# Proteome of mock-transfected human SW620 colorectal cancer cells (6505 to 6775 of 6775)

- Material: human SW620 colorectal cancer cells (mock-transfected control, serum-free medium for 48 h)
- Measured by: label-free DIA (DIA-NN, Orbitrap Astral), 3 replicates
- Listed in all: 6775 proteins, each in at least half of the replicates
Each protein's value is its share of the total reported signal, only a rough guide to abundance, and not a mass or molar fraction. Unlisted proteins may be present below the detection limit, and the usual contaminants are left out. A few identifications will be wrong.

| symbol | description | abundance (ppm) | found in |
| --- | --- | --- | --- |
| PFDN5 | Prefoldin subunit 5 | 3.6 | 3/3 |
| MINDY1 | Ubiquitin carboxyl-terminal hydrolase MINDY-1 | 3.5 | 3/3 |
| BIRC5 | Baculoviral IAP repeat-containing protein 5 | 3.5 | 2/3 |
| FOXO3 | Forkhead box protein O3 | 3.5 | 3/3 |
| TTC12 | Tetratricopeptide repeat protein 12 | 3.5 | 3/3 |
| P4HTM | Transmembrane prolyl 4-hydroxylase | 3.5 | 3/3 |
| SARDH | Sarcosine dehydrogenase, mitochondrial | 3.5 | 3/3 |
| FBP1 | Fructose-1,6-bisphosphatase 1 | 3.5 | 2/3 |
| WDR7 | WD repeat-containing protein 7 | 3.5 | 3/3 |
| TENT4A | Terminal nucleotidyltransferase 4A | 3.5 | 2/3 |
| SERAC1 | Protein SERAC1 | 3.5 | 2/3 |
| FABP6 | Gastrotropin | 3.5 | 2/3 |
| ARHGEF3 | Rho guanine nucleotide exchange factor 3 | 3.5 | 2/3 |
| TNRC18 | Trinucleotide repeat-containing gene 18 protein | 3.4 | 3/3 |
| BANP | Protein BANP | 3.4 | 3/3 |
| BTN3A3 | Butyrophilin subfamily 3 member A3 | 3.4 | 3/3 |
| CDC25C | M-phase inducer phosphatase 3 | 3.4 | 3/3 |
| WDR89 | WD repeat-containing protein 89 | 3.4 | 3/3 |
| USP43 | Ubiquitin carboxyl-terminal hydrolase 43 | 3.4 | 3/3 |
| PAPSS2 | Bifunctional 3'-phosphoadenosine 5'-phosphosulfate synthase 2 | 3.4 | 2/3 |
| WDR37 | WD repeat-containing protein 37 | 3.4 | 3/3 |
| ERCC8 | DNA excision repair protein ERCC-8 | 3.4 | 2/3 |
| SNX14 | Sorting nexin-14 | 3.4 | 3/3 |
| INPP4A | Inositol polyphosphate-4-phosphatase type I A | 3.4 | 3/3 |
| SLC44A3 | Choline transporter-like protein 3 | 3.4 | 3/3 |
| TMOD2 | Tropomodulin-2 | 3.4 | 3/3 |
| FOSL2 | Fos-related antigen 2 | 3.4 | 3/3 |
| AKR7A3 | Aldo-keto reductase family 7 member A3 | 3.4 | 3/3 |
| WHAMM | WASP homolog-associated protein with actin, membranes and microtubules | 3.4 | 2/3 |
| MAP3K5 | Mitogen-activated protein kinase kinase kinase 5 | 3.3 | 3/3 |
| RAD9A | Cell cycle checkpoint control protein RAD9A | 3.3 | 3/3 |
| MIER3 | Mesoderm induction early response protein 3 | 3.3 | 2/3 |
| NFYC | Nuclear transcription factor Y subunit gamma | 3.3 | 2/3 |
| RMDN2 | Regulator of microtubule dynamics protein 2 | 3.3 | 3/3 |
| ABHD6 | Monoacylglycerol lipase ABHD6 | 3.3 | 2/3 |
| AFMID | Kynurenine formamidase | 3.3 | 3/3 |
| PITPNM1 | Membrane-associated phosphatidylinositol transfer protein 1 | 3.3 | 3/3 |
| CDCA7 | Cell division cycle-associated protein 7 | 3.3 | 3/3 |
| ECM1 | Extracellular matrix protein 1 | 3.3 | 2/3 |
| CNTRL | Centriolin | 3.3 | 2/3 |
| TGFBR1 | TGF-beta receptor type-1 | 3.3 | 2/3 |
| ZNF800 | Zinc finger protein 800 | 3.3 | 3/3 |
| HOMEZ | Homeobox and leucine zipper protein Homez | 3.3 | 3/3 |
| ZBTB9 | Zinc finger and BTB domain-containing protein 9 | 3.3 | 3/3 |
| USP37 | Ubiquitin carboxyl-terminal hydrolase 37 | 3.3 | 3/3 |
| CREG1 | Protein CREG1 | 3.2 | 3/3 |
| PIGN | GPI ethanolamine phosphate transferase 1 | 3.2 | 3/3 |
| FBXL6 | F-box/LRR-repeat protein 6 | 3.2 | 2/3 |
| ATG4C | Cysteine protease ATG4C | 3.2 | 3/3 |
| MAST3 | Microtubule-associated serine/threonine-protein kinase 3 | 3.2 | 2/3 |
| FURIN | Furin | 3.2 | 2/3 |
| WDFY3 | WD repeat and FYVE domain-containing protein 3 | 3.2 | 2/3 |
| SCAI | Protein SCAI | 3.2 | 3/3 |
| TYK2 | Non-receptor tyrosine-protein kinase TYK2 | 3.2 | 2/3 |
| CCDC77 | Coiled-coil domain-containing protein 77 | 3.2 | 3/3 |
| ACE | Angiotensin-converting enzyme | 3.2 | 2/3 |
| ZFYVE9 | Zinc finger FYVE domain-containing protein 9 | 3.2 | 3/3 |
| PDLIM2 | PDZ and LIM domain protein 2 | 3.2 | 2/3 |
| EEF1AKMT4 | EEF1A lysine methyltransferase 4 | 3.2 | 2/3 |
| DENND2B | DENN domain-containing protein 2B | 3.2 | 2/3 |
| SNX13 | Sorting nexin-13 | 3.1 | 3/3 |
| NFATC3 | Nuclear factor of activated T-cells, cytoplasmic 3 | 3.1 | 2/3 |
| TMEM242 | Transmembrane protein 242 | 3.1 | 2/3 |
| TCEA3 | Transcription elongation factor A protein 3 | 3.1 | 2/3 |
| LSM1 | U6 snRNA-associated Sm-like protein LSm1 | 3.1 | 3/3 |
| CDC42EP1 | Cdc42 effector protein 1 | 3.1 | 2/3 |
| NT5C3B | 7-methylguanosine phosphate-specific 5'-nucleotidase | 3.1 | 2/3 |
| NCOA3 | Nuclear receptor coactivator 3 | 3.1 | 2/3 |
| TUBE1 | Tubulin epsilon chain | 3.1 | 2/3 |
| ZNF131 | Zinc finger protein 131 | 3.1 | 3/3 |
| TSTD2 | Thiosulfate sulfurtransferase/rhodanese-like domain-containing protein 2 | 3.1 | 2/3 |
| DDC | Aromatic-L-amino-acid decarboxylase | 3.1 | 2/3 |
| CABLES1 | CDK5 and ABL1 enzyme substrate 1 | 3.1 | 2/3 |
| UVSSA | UV-stimulated scaffold protein A | 3 | 3/3 |
| CENPQ | Centromere protein Q | 3 | 3/3 |
| BACH1 | Transcription regulator protein BACH1 | 3 | 2/3 |
| ZNF317 | Zinc finger protein 317 | 3 | 2/3 |
| IGSF8 | Immunoglobulin superfamily member 8 | 3 | 2/3 |
| TRAF3IP1 | TRAF3-interacting protein 1 | 3 | 2/3 |
| CNOT4 | CCR4-NOT transcription complex subunit 4 | 3 | 2/3 |
| MAOB | Amine oxidase [flavin-containing] B | 3 | 3/3 |
| ICE2 | Little elongation complex subunit 2 | 3 | 3/3 |
| FHIP2B | FHF complex subunit HOOK-interacting protein 2B | 3 | 2/3 |
| NID1 | Nidogen-1 | 2.9 | 2/3 |
| USP38 | Ubiquitin carboxyl-terminal hydrolase 38 | 2.9 | 3/3 |
| TBC1D8 | TBC1 domain family member 8 | 2.9 | 3/3 |
| KLF13 | Krueppel-like factor 13 | 2.9 | 2/3 |
| IL6ST | Interleukin-6 receptor subunit beta | 2.9 | 2/3 |
| GPCPD1 | Glycerophosphocholine phosphodiesterase GPCPD1 | 2.9 | 2/3 |
| SLC41A3 | Solute carrier family 41 member 3 | 2.9 | 3/3 |
| ZBTB1 | Zinc finger and BTB domain-containing protein 1 | 2.9 | 2/3 |
| KLHL8 | Kelch-like protein 8 | 2.9 | 2/3 |
| VDR | Vitamin D3 receptor | 2.9 | 2/3 |
| UBE2Q2 | Ubiquitin-conjugating enzyme E2 Q2 | 2.9 | 2/3 |
| CAPN15 | Calpain-15 | 2.8 | 3/3 |
| FRMD5 | FERM domain-containing protein 5 | 2.8 | 3/3 |
| CTSH | Pro-cathepsin H | 2.8 | 2/3 |
| RYBP | RING1 and YY1-binding protein | 2.8 | 3/3 |
| EXO1 | Exonuclease 1 | 2.8 | 3/3 |
| UBIAD1 | UbiA prenyltransferase domain-containing protein 1 | 2.8 | 2/3 |
| SGK3 | Serine/threonine-protein kinase Sgk3 | 2.8 | 2/3 |
| C2orf72 | Uncharacterized protein C2orf72 | 2.8 | 3/3 |
| ALKBH1 | Nucleic acid dioxygenase ALKBH1 | 2.8 | 2/3 |
| CAMK1 | Calcium/calmodulin-dependent protein kinase type 1 | 2.8 | 2/3 |
| CDYL | Chromodomain Y-like protein | 2.8 | 3/3 |
| MAP3K21 | Mitogen-activated protein kinase kinase kinase 21 | 2.8 | 3/3 |
| FAM114A1 | Protein NOXP20 | 2.7 | 2/3 |
| SPHK2 | Sphingosine kinase 2 | 2.7 | 3/3 |
| AZI2 | 5-azacytidine-induced protein 2 | 2.7 | 2/3 |
| PIK3AP1 | Phosphoinositide 3-kinase adapter protein 1 | 2.7 | 3/3 |
| RDH5 | Retinol dehydrogenase 5 | 2.7 | 2/3 |
| ANKRD22 | Ankyrin repeat domain-containing protein 22 | 2.7 | 2/3 |
| RWDD2B | RWD domain-containing protein 2B | 2.7 | 2/3 |
| ZDHHC9 | Palmitoyltransferase ZDHHC9 | 2.7 | 2/3 |
| MAD2L2 | Mitotic spindle assembly checkpoint protein MAD2B | 2.7 | 2/3 |
| PJA2 | E3 ubiquitin-protein ligase Praja-2 | 2.7 | 2/3 |
| SIAE | Sialate O-acetylesterase | 2.7 | 2/3 |
| SMURF2 | E3 ubiquitin-protein ligase SMURF2 | 2.7 | 2/3 |
| UQCR10 | Cytochrome b-c1 complex subunit 9 | 2.7 | 2/3 |
| KCTD15 | BTB/POZ domain-containing protein KCTD15 | 2.7 | 2/3 |
| ITFG1 | T-cell immunomodulatory protein | 2.7 | 2/3 |
| MICB | MHC class I polypeptide-related sequence B | 2.6 | 2/3 |
| MROH1 | Maestro heat-like repeat-containing protein family member 1 | 2.6 | 2/3 |
| ERBB2 | Receptor tyrosine-protein kinase erbB-2 | 2.6 | 2/3 |
| KLHL12 | Kelch-like protein 12 | 2.6 | 3/3 |
| FECH | Ferrochelatase, mitochondrial | 2.6 | 3/3 |
| ASB1 | Ankyrin repeat and SOCS box protein 1 | 2.6 | 3/3 |
| ZBTB4 | Zinc finger and BTB domain-containing protein 4 | 2.6 | 3/3 |
| TRPM7 | Transient receptor potential cation channel subfamily M member 7 | 2.6 | 2/3 |
| MFGE8 | Lactadherin | 2.6 | 2/3 |
| HYCC2 | Hyccin 2 | 2.6 | 3/3 |
| KIZ | Centrosomal protein kizuna | 2.5 | 2/3 |
| CROT | Peroxisomal carnitine O-octanoyltransferase | 2.5 | 2/3 |
| CBX6 | Chromobox protein homolog 6 | 2.5 | 2/3 |
| MSANTD7 | Myb/SANT-like DNA-binding domain-containing protein 7 | 2.5 | 3/3 |
| NAAA | N-acylethanolamine-hydrolyzing acid amidase | 2.5 | 2/3 |
| WDR53 | WD repeat-containing protein 53 | 2.5 | 2/3 |
| CDCA3 | Cell division cycle-associated protein 3 | 2.5 | 2/3 |
| MNT | Max-binding protein MNT | 2.5 | 2/3 |
| CACUL1 | CDK2-associated and cullin domain-containing protein 1 | 2.5 | 2/3 |
| TRERF1 | Transcriptional-regulating factor 1 | 2.5 | 3/3 |
| INSR | Insulin receptor | 2.5 | 2/3 |
| ABHD5 | 1-acylglycerol-3-phosphate O-acyltransferase ABHD5 | 2.5 | 3/3 |
| SORBS3 | Vinexin | 2.5 | 2/3 |
| RCN3 | Reticulocalbin-3 | 2.5 | 2/3 |
| CTDSPL | CTD small phosphatase-like protein | 2.4 | 3/3 |
| NUDT18 | 8-oxo-dGDP phosphatase NUDT18 | 2.4 | 2/3 |
| KLHL7 | Kelch-like protein 7 | 2.4 | 2/3 |
| DNAAF2 | Protein kintoun | 2.4 | 3/3 |
| SNAPC4 | snRNA-activating protein complex subunit 4 | 2.4 | 2/3 |
| SAV1 | Protein salvador homolog 1 | 2.4 | 2/3 |
| SMPD2 | Sphingomyelin phosphodiesterase 2 | 2.4 | 3/3 |
| XPA | DNA repair protein complementing XP-A cells | 2.4 | 3/3 |
| UBAP1 | Ubiquitin-associated protein 1 | 2.4 | 3/3 |
| C3orf38 | Uncharacterized protein C3orf38 | 2.4 | 3/3 |
| IFT172 | Intraflagellar transport protein 172 homolog | 2.4 | 2/3 |
| ADAT2 | tRNA-specific adenosine deaminase 2 | 2.4 | 3/3 |
| NFIL3 | Nuclear factor interleukin-3-regulated protein | 2.4 | 2/3 |
| KLK6 | Kallikrein-6 | 2.4 | 2/3 |
| GALNT4 | Polypeptide N-acetylgalactosaminyltransferase 4 | 2.4 | 3/3 |
| NAGPA | N-acetylglucosamine-1-phosphodiester alpha-N-acetylglucosaminidase | 2.4 | 3/3 |
| BCLAF3 | BCLAF1 and THRAP3 family member 3 | 2.4 | 2/3 |
| TMC5 | Transmembrane channel-like protein 5 | 2.4 | 2/3 |
| NSUN3 | tRNA (cytosine(34)-C(5))-methyltransferase, mitochondrial | 2.3 | 2/3 |
| CLSTN1 | Calsyntenin-1 | 2.3 | 2/3 |
| ZBED5 | Zinc finger BED domain-containing protein 5 | 2.3 | 2/3 |
| SNX11 | Sorting nexin-11 | 2.3 | 3/3 |
| CPLX2 | Complexin-2 | 2.3 | 2/3 |
| RAB3IP | Rab-3A-interacting protein | 2.3 | 2/3 |
| TTC3 | E3 ubiquitin-protein ligase TTC3 | 2.3 | 2/3 |
| PCDHB13 | Protocadherin beta-13 | 2.3 | 2/3 |
| SPIRE2 | Protein spire homolog 2 | 2.3 | 2/3 |
| ARAP3 | Arf-GAP with Rho-GAP domain, ANK repeat and PH domain-containing protein 3 | 2.3 | 3/3 |
| RAB3D | Ras-related protein Rab-3D | 2.3 | 3/3 |
| TMEM9 | Proton-transporting V-type ATPase complex assembly regulator TMEM9 | 2.3 | 3/3 |
| GNPTAB | N-acetylglucosamine-1-phosphotransferase subunits alpha/beta | 2.3 | 2/3 |
| TPCN1 | Two pore channel protein 1 | 2.2 | 3/3 |
| COX6A1 | Cytochrome c oxidase subunit 6A1, mitochondrial | 2.2 | 3/3 |
| NFKBIE | NF-kappa-B inhibitor epsilon | 2.2 | 2/3 |
| IL17RA | Interleukin-17 receptor A | 2.2 | 2/3 |
| ADARB1 | Double-stranded RNA-specific editase 1 | 2.2 | 3/3 |
| SLC39A6 | Zinc transporter ZIP6 | 2.2 | 2/3 |
| ISG20 | Interferon-stimulated gene 20 kDa protein | 2.2 | 2/3 |
| DIXDC1 | Dixin | 2.2 | 3/3 |
| TAF1C | TATA box-binding protein-associated factor RNA polymerase I subunit C | 2.2 | 2/3 |
| CNKSR1 | Connector enhancer of kinase suppressor of ras 1 | 2.2 | 2/3 |
| PYCARD | Apoptosis-associated speck-like protein containing a CARD | 2.2 | 2/3 |
| EME1 | Structure-specific endonuclease subunit EME1 | 2.2 | 3/3 |
| FGGY | FGGY carbohydrate kinase domain-containing protein | 2.1 | 2/3 |
| CYB561 | Transmembrane ascorbate-dependent reductase CYB561 | 2.1 | 2/3 |
| ZSCAN29 | Zinc finger and SCAN domain-containing protein 29 | 2.1 | 3/3 |
| SCNM1 | Sodium channel modifier 1 | 2.1 | 2/3 |
| C9orf72 | Guanine nucleotide exchange factor C9orf72 | 2.1 | 2/3 |
| GNB5 | Guanine nucleotide-binding protein subunit beta-5 | 2.1 | 2/3 |
| IGFBP2 | Insulin-like growth factor-binding protein 2 | 2.1 | 2/3 |
| MICA | MHC class I polypeptide-related sequence A | 2 | 2/3 |
| SIMC1 | SUMO-interacting motif-containing protein 1 | 2 | 2/3 |
| KIAA0586 | Protein TALPID3 | 2 | 2/3 |
| SREBF2 | Sterol regulatory element-binding protein 2 | 2 | 2/3 |
| CYLD | Ubiquitin carboxyl-terminal hydrolase CYLD | 2 | 2/3 |
| PSMC3IP | Homologous-pairing protein 2 homolog | 2 | 2/3 |
| VWA2 | von Willebrand factor A domain-containing protein 2 | 2 | 2/3 |
| METTL21A | Protein N-lysine methyltransferase METTL21A | 2 | 2/3 |
| TBC1D16 | TBC1 domain family member 16 | 2 | 2/3 |
| SNAPC3 | snRNA-activating protein complex subunit 3 | 2 | 2/3 |
| IFT22 | Intraflagellar transport protein 22 homolog | 2 | 2/3 |
| LAMC2 | Laminin subunit gamma-2 | 2 | 3/3 |
| AGTRAP | Type-1 angiotensin II receptor-associated protein | 2 | 2/3 |
| LRRC14 | Leucine-rich repeat-containing protein 14 | 1.9 | 2/3 |
| CBLB | E3 ubiquitin-protein ligase CBL-B | 1.9 | 2/3 |
| METTL8 | tRNA N(3)-cytidine methyltransferase METTL8, mitochondrial | 1.9 | 2/3 |
| PTGR1 | Prostaglandin reductase 1 | 1.9 | 2/3 |
| YBX2 | Y-box-binding protein 2 | 1.9 | 2/3 |
| INAVA | Innate immunity activator protein | 1.9 | 2/3 |
| ZNF48 | Zinc finger protein 48 | 1.9 | 2/3 |
| RAB11FIP5 | Rab11 family-interacting protein 5 | 1.9 | 2/3 |
| RELB | Transcription factor RelB | 1.9 | 2/3 |
| SIRPA | Tyrosine-protein phosphatase non-receptor type substrate 1 | 1.9 | 3/3 |
| KBTBD6 | Kelch repeat and BTB domain-containing protein 6 | 1.9 | 2/3 |
| TATDN2 | 3'-5' RNA nuclease TATDN2 | 1.8 | 2/3 |
| CAMKV | CaM kinase-like vesicle-associated protein | 1.8 | 2/3 |
| OAF | Out at first protein homolog | 1.8 | 2/3 |
| FBH1 | F-box DNA helicase 1 | 1.8 | 2/3 |
| DGKA | Diacylglycerol kinase alpha | 1.8 | 2/3 |
| USP33 | Ubiquitin carboxyl-terminal hydrolase 33 | 1.8 | 2/3 |
| FBXO11 | F-box only protein 11 | 1.7 | 2/3 |
| ITGA1 | Integrin alpha-1 | 1.7 | 2/3 |
| UGCG | Ceramide glucosyltransferase | 1.7 | 2/3 |
| EOLA1/EOLA2 | Protein EOLA1 | 1.7 | 2/3 |
| MMADHC | Cobalamin trafficking protein CblD | 1.7 | 2/3 |
| TIMP2 | Metalloproteinase inhibitor 2 | 1.7 | 2/3 |
| SBF2 | Myotubularin-related protein 13 | 1.7 | 2/3 |
| JAK2 | Tyrosine-protein kinase JAK2 | 1.7 | 2/3 |
| CDX1 | Homeobox protein CDX-1 | 1.7 | 2/3 |
| NKX2-1 | Homeobox protein Nkx-2.1 | 1.7 | 2/3 |
| PCMTD1 | Protein-L-isoaspartate O-methyltransferase domain-containing protein 1 | 1.6 | 2/3 |
| CTIF | CBP80/20-dependent translation initiation factor | 1.6 | 3/3 |
| HCFC2 | Host cell factor 2 | 1.6 | 2/3 |
| PNPLA2 | Patatin-like phospholipase domain-containing protein 2 | 1.6 | 2/3 |
| GAB2 | GRB2-associated-binding protein 2 | 1.6 | 2/3 |
| TRAIP | E3 ubiquitin-protein ligase TRAIP | 1.6 | 2/3 |
| GPBP1L1 | Vasculin-like protein 1 | 1.6 | 2/3 |
| RUFY3 | Protein RUFY3 | 1.6 | 2/3 |
| GSTT2/GSTT2B | Glutathione S-transferase theta-2 | 1.5 | 2/3 |
| ATP13A2 | Polyamine-transporting ATPase 13A2 | 1.5 | 2/3 |
| SECISBP2L | Selenocysteine insertion sequence-binding protein 2-like | 1.5 | 2/3 |
| ZNF770 | Zinc finger protein 770 | 1.5 | 2/3 |
| CIBAR1 | CBY1-interacting BAR domain-containing protein 1 | 1.5 | 2/3 |
| C6orf120 | UPF0669 protein C6orf120 | 1.4 | 2/3 |
| MX2 | Interferon-induced GTP-binding protein Mx2 | 1.4 | 2/3 |
| AXL | Tyrosine-protein kinase receptor UFO | 1.4 | 2/3 |
| DUSP4 | Dual specificity protein phosphatase 4 | 1.4 | 2/3 |
| ZSCAN25 | Zinc finger and SCAN domain-containing protein 25 | 1.4 | 2/3 |
| ABCC5 | ATP-binding cassette sub-family C member 5 | 1.4 | 2/3 |
| PSEN2 | Presenilin-2 | 1.3 | 2/3 |
| COQ8B | Atypical kinase COQ8B, mitochondrial | 1.3 | 2/3 |
| EPHA4 | Ephrin type-A receptor 4 | 1.3 | 2/3 |
| HNMT | Histamine N-methyltransferase | 1.3 | 2/3 |
| LAMB2 | Laminin subunit beta-2 | 1.2 | 2/3 |
| SLC25A36 | Solute carrier family 25 member 36 | 1.2 | 2/3 |
| FANCA | Fanconi anemia group A protein | 1.2 | 2/3 |
| PASK | PAS domain-containing serine/threonine-protein kinase | 1.1 | 2/3 |
| APPBP2 | Amyloid protein-binding protein 2 | 1.1 | 3/3 |
| VMP1 | Vacuole membrane protein 1 | 1 | 2/3 |
| IFIT2 | Interferon-induced protein with tetratricopeptide repeats 2 | 0.94 | 2/3 |
| JUNB | Transcription factor JunB | 0.8 | 2/3 |
| DYNC2LI1 | Cytoplasmic dynein 2 light intermediate chain 1 | 0.73 | 2/3 |
| ZDHHC7 | Palmitoyltransferase ZDHHC7 | 0.68 | 2/3 |
| ZC3H10 | Zinc finger CCCH domain-containing protein 10 | 0.6 | 2/3 |
| APOE | Apolipoprotein E | 0.38 | 2/3 |
| BRF2 | Transcription factor IIIB 50 kDa subunit | 0.34 | 2/3 |